## Secretome of term human placental explants exposed to silica nanoparticles

Term placental explants were exposed for 48 h to 70 nm amorphous silica (SiO2) nanoparticles at 25 µg/mL. The particles were pre-coated with albumin, which was then washed away, and the culture medium contained no added albumin. The conditioned medium was centrifuged to remove cells and particles before analysis and compared with medium from untreated explants, mostly from the same placentas.

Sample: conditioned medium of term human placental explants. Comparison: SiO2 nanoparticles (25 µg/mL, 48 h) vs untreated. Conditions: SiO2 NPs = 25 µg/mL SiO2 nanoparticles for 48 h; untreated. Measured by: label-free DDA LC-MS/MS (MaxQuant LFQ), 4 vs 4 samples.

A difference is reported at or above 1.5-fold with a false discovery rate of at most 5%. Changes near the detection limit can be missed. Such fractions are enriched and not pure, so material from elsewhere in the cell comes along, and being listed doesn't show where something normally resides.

Of 463 proteins compared, 1 was higher and 12 lower in “SiO2 NPs” than in “untreated”.

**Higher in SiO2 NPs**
gene,protein,fold
IGHA1,Immunoglobulin heavy constant alpha 1,1.8×

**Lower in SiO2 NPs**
symbol,name,fold
ANXA4,Annexin A4,16×
ANXA5,Annexin A5,14×
ANXA2/ANXA2P2,Annexin A2,4.2×
ANXA1,Annexin A1,4×
EEF1A1P5/EEF1A1,Putative elongation factor 1-alpha-like 3,2.9×

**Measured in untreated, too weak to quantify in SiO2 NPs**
symbol,name,replicates_detected
ANXA6,Annexin A6,4/4
SLC2A1,"Solute carrier family 2, facilitated glucose transporter member 1",4/4
REEP5,Receptor expression-enhancing protein 5,4/4
RPLP2,Large ribosomal subunit protein P2,4/4
AHNAK,Neuroblast differentiation-associated protein AHNAK,4/4
SLC3A2,Amino acid transporter heavy chain SLC3A2,4/4
CAPN6,Calpain-6,4/4

The decreases are concentrated in membrane-associated proteins typical of syncytiotrophoblast surfaces and shed vesicles: annexins A1, A2, A4, A5 and A6, the glucose transporter GLUT1 (SLC2A1), the amino acid transporter subunit SLC3A2 and AHNAK. In treated media the last three fell below detection. This pattern may reflect reduced vesicle release, although vesicles binding to the particles and being removed with them cannot be fully excluded.